P0026H03.3-1 (Chlorophyll a-b binding protein, chloroplastic), Oryza sativa

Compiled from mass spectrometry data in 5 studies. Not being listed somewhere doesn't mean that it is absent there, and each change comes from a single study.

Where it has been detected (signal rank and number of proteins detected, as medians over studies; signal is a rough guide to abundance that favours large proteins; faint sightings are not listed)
- seedling	rank 320 of 4200 (1 study)
- leaf	rank 710 of 7800 (3 studies, 150 to 780)
- seed	rank 3900 of 6000 (1 study)

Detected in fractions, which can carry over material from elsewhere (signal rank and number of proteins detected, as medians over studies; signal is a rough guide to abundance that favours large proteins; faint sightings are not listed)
- chloroplasts, membranes	rank 34 of 440 (1 study)

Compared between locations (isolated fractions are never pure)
- seed vs leaf, in Oryza sativa: 8.5x lower (n=3)